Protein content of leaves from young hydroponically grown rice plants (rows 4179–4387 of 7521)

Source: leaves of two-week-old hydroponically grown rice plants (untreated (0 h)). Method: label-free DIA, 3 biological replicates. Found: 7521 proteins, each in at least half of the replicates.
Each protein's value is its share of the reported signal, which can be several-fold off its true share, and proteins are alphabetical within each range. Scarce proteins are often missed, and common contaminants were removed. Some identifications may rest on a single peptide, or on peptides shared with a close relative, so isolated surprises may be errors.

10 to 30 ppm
Gene name,Name
ABCG42,ABC transporter G family member 42
AGPS1,"Glucose-1-phosphate adenylyltransferase small subunit 1, chloroplastic/amyloplastic"
ASR5,Abscisic stress-ripening protein 5
B1155G07.6,BAG domain-containing protein
B9G5Z2,HR-like lesion-inducer family protein
BGLU1,Beta-glucosidase 1
CESA4,Cellulose synthase A catalytic subunit 4 [UDP-forming]
COQ3,"Ubiquinone biosynthesis O-methyltransferase, mitochondrial"
ERDJ2,DnaJ protein ERDJ2
EX2,"Protein EXECUTER 2, chloroplastic"
FEN1A,Flap endonuclease 1-A
GF14G,14-3-3-like protein GF14-G
HOS59,Homeobox protein knotted-1-like 11
ITPK6,Inositol-tetrakisphosphate 1-kinase 6
LOC_Os03g42880,Expressed protein
MAGO1,Protein mago nashi homolog 1
mdr8,MDR-like ABC transporter
MFT1,Protein MOTHER of FT and TFL1 homolog 1
NCBP,Eukaryotic translation initiation factor NCBP
ndhK,"NAD(P)H-quinone oxidoreductase subunit K, chloroplastic"
NH5.2/NH5.1,BTB/POZ domain and ankyrin repeat-containing protein NH5.2
NIA1,Nitrate reductase [NADH] 1
OJ1003_F04.39-1,Exocyst subunit Exo70 family protein
OJ1118_G09.115,Eukaryotic translation initiation factor 5A
OJ1191_A10.120,Os08g0525700 protein
OJ1202_E07.27,Serine/threonine-protein phosphatase
OJ1476_F05.21-1,Os02g0610700 protein
OJ1773_H01.113,Lysophospholipase homolog
OPR5,Putative 12-oxophytodienoate reductase 5
Os01g0159400,Os01g0159400 protein
Os01g0198900,Os01g0198900 protein
Os01g0235300,Os01g0235300 protein
Os01g0257100,Os01g0257100 protein
Os01g0290100,Putative L-cysteine desulfhydrase 1
Os01g0499300,Os01g0499300 protein
Os01g0512100,Os01g0512100 protein
Os01g0642200,Os01g0642200 protein
Os01g0642900,Os01g0642900 protein
Os01g0697100,Glycosyltransferase
Os01g0777000,Conserved oligomeric Golgi complex subunit 1
Os01g0834700,Zinc finger CCCH domain-containing protein 11
Os01g0837300,UDP-glucuronate decarboxylase
Os01g0872700,5'-3' exoribonuclease
Os01g0894500,Selenoprotein F
Os01g0963000,Peroxidase
Os02g0157700,"Translation factor GUF1 homolog, chloroplastic"
Os02g0185300,Cytochrome P450
Os02g0207900,Os02g0207900 protein
Os02g0269600,Os02g0269600 protein
Os02g0533800,Os02g0533800 protein
Os02g0667401,Os02g0667401 protein
Os02g0702800,Os02g0702800 protein
Os02g0782200,Os02g0782200 protein
Os02g0784900,Os02g0784900 protein
Os02g0816100,Os02g0816100 protein
Os03g0102100,Os03g0102100 protein
Os03g0159100,Os03g0159100 protein
Os03g0166000,Os03g0166000 protein
Os03g0176600,Os03g0176600 protein
Os03g0225500,Os03g0225500 protein
Os03g0238600,Purple acid phosphatase
Os03g0309800,Os03g0309800 protein
Os03g0340700,Os03g0340700 protein
Os03g0729300,Os03g0729300 protein
Os03g0835900,Ferredoxin
Os03g0849600,Conserved oligomeric Golgi complex subunit 2
Os04g0408600,RAB6-interacting golgin
Os04g0409500,Os04g0409500 protein
Os04g0447100,Putative lipoxygenase 5
Os04g0497600,OSJNBa0067K08.18 protein
Os04g0530700,OSJNBa0074L08.23 protein
Os04g0545600,Os04g0545600 protein
Os04g0599900,OSJNBa0083N12.8 protein
Os04g0682100,OSJNBa0032F06.15 protein
Os05g0108600,Cysteine proteinase CP1
Os05g0122800,Os05g0122800 protein
Os05g0182500,Os05g0182500 protein
Os05g0391200,Os05g0391200 protein
Os05g0542600,Os05g0542600 protein
Os05g0569200,Os05g0569200 protein
Os05g0592500,Os05g0592500 protein
Os06g0118000,Os06g0118000 protein
Os06g0129400,SPX domain-containing membrane protein Os06g0129400
Os06g0219800,Serine/threonine-protein phosphatase 2A activator
Os06g0256500,"Glucose-6-phosphate isomerase, cytosolic B"
Os06g0589500,Os06g0589500 protein
Os06g0602700,Os06g0602700 protein
Os06g0647100,50S ribosomal protein L35
Os06g0653900,Os06g0653900 protein
Os06g0711800,Os06g0711800 protein
Os06g0725200,Os06g0725200 protein
Os07g0190000,"Probable 1-deoxy-D-xylulose-5-phosphate synthase 2, chloroplastic"
Os07g0192300,Os07g0192300 protein
Os07g0209100,galactinol--sucrose galactosyltransferase
Os07g0233300,PHD finger protein ALFIN-LIKE 2
Os07g0516900,Os07g0516900 protein
Os07g0558800,27k vesicle-associated membrane protein-associated protein
Os07g0668200,Os07g0668200 protein
Os07g0681000,Os07g0681000 protein
Os08g0207000,Os08g0207000 protein
Os08g0238200,Os08g0238200 protein
Os08g0323400,Os08g0323400 protein
Os08g0390200,Os08g0390200 protein
Os08g0406400,Os08g0406400 protein
Os08g0440500,Os08g0440500 protein
Os08g0478100,Os08g0478100 protein
Os08g0495800,galactinol--sucrose galactosyltransferase
Os08g0502800,Os08g0502800 protein
Os08g0505900,Os08g0505900 protein
Os08g0542600,HAD superfamily protein involved in N-acetyl-glucosamine catabolism-like
Os08g0544900,Hydroxymethylglutaryl-CoA synthase
Os08g0554900,Transmembrane 9 superfamily member
Os08g0558600,Os08g0558600 protein
Os08g0567200,Os08g0567200 protein
Os09g0135400,Os09g0135400 protein
Os09g0248000,Os09g0248000 protein
Os09g0327300,Methylenetetrahydrofolate dehydrogenase-like
Os09g0364000,Zinc finger CCCH domain-containing protein 59
Os09g0375100,Os09g0375100 protein
Os09g0450300,Os09g0450300 protein
Os09g0469300,Os09g0469300 protein
Os09g0491676,Os09g0491676 protein
Os09g0491740,Os09g0491740 protein
Os09g0500200,NADH dehydrogenase [ubiquinone] 1 alpha subcomplex subunit 12
Os09g0502200,Os09g0502200 protein
Os09g0503100,Os09g0503100 protein
Os09g0558000,Probable protein phosphatase 2C 70
Os10g0113900,Os10g0113900 protein
Os10g0181600,Os10g0181600 protein
Os10g0346600,Os10g0346600 protein
Os10g0406800,Protein HGH1 homolog
Os10g0492800,Os10g0492800 protein
Os10g0573100,Os10g0573100 protein
Os11g0544700,Os11g0544700 protein
Os11g0616200,Os11g0616200 protein
Os12g0131000,Os12g0131000 protein
Os12g0198000,Os12g0198000 protein
Os12g0548200,Os12g0548200 protein
Os12g0623500,Os12g0623500 protein
Os12g0636800,E2 ubiquitin-conjugating enzyme
OSJNBa0028I23.19,ubiquitinyl hydrolase 1
OSJNBa0052F07.13,Nodule-specific protein
OSJNBa0059H15.4,OSJNBa0059H15.4 protein
OSJNBa0069D17.1,OSJNBa0069D17.1 protein
OSJNBa0079G12.7,Expressed protein
OSJNBa0084N21.2,OSJNBa0072D21.16 protein
OSJNBb0003B01.9,OSJNBb0003B01.9 protein
OSJNBb0012A20.16,Transmembrane 9 superfamily member
OSJNBb0036F07.6,Sec63 domain containing protein
OSJNBb0043C10.11,40S ribosomal protein S17
OsJ_00271,GH10 domain-containing protein
OsJ_01512,ABC1 atypical kinase-like domain-containing protein
OsJ_02570,N-acetyltransferase domain-containing protein
OsJ_03085,Cytidyltransferase-like domain-containing protein
OsJ_03329,Uncharacterized protein
OsJ_04181,Uncharacterized protein
OsJ_06610,Conserved oligomeric Golgi complex subunit 4
OsJ_07774,Ubiquitin carboxyl-terminal hydrolase
OsJ_09061,Uncharacterized protein
OsJ_09247,D-isomer specific 2-hydroxyacid dehydrogenase NAD-binding domain-containing protein
OsJ_09271,Exosome complex exonuclease RRP44 homolog A
OsJ_09447,RNA-binding S4 domain-containing protein
OsJ_10109,Thaumatin-like protein
OsJ_10297,TOG domain-containing protein
OsJ_10872,Pre-mRNA processing factor 4 (PRP4)-like domain-containing protein
OsJ_11229,Guanine nucleotide exchange factor SPIKE 1
OsJ_11889,eIF-2B GDP-GTP exchange factor subunit delta
OsJ_12539,GOLD domain-containing protein
OsJ_12563,Uncharacterized protein
OsJ_13439,Sialate O-acetylesterase domain-containing protein
OsJ_13542,RanBP2-type domain-containing protein
OsJ_14007,DYW domain-containing protein
OsJ_14840,Nicotinate phosphoribosyltransferase
OsJ_16830,ABC transporter D family member 1
OsJ_19328,"Starch synthase, chloroplastic/amyloplastic"
OsJ_19406,Polygalacturonase
OsJ_19728,Protein kinase domain-containing protein
OsJ_20854,Fe2OG dioxygenase domain-containing protein
OsJ_21625,Large ribosomal subunit protein uL1c
OsJ_22654,Membrane lipoprotein
OsJ_22807,Dirigent protein
OsJ_24889,Glycoside hydrolase 123 catalytic domain-containing protein
OsJ_25249,J domain-containing protein
OsJ_25262,Ras-related protein RABA5a
OsJ_25325,Alpha/beta hydrolase fold-3 domain-containing protein
OsJ_27133,Uncharacterized protein
OsJ_27461,START domain-containing protein
OsJ_27929,UVR domain-containing protein
OsJ_31559,NAB domain-containing protein
OsJ_31765,START domain-containing protein
OsJ_31888,Methyltransferase
OsJ_32725,Chalcone-flavonone isomerase family protein
OsJ_33660,Uncharacterized protein
OsJ_33669,PHD-type domain-containing protein
OsJ_36227,WRKY domain-containing protein
OsJ_36286,Uncharacterized protein
OsJ_36526,CCHC-type domain-containing protein
P0003E08.12-1,Os01g0664500 protein
P0104B02.44,Storekeeper protein
P0454H12.36,Uncharacterized protein
P0470F10.8-1,RNA-binding protein RBP37
PDIL5-1,Protein disulfide isomerase-like 5-1
PES,Pescadillo homolog
RGP2,Ras-related protein RGP2
rpl20,Large ribosomal subunit protein bL20c
SERR,Serine racemase
UGE-3,UDP-glucose 4-epimerase 3
XDH,Xanthine dehydrogenase
YL1,"Protein YELLOW LEAF 1, choloroplastic"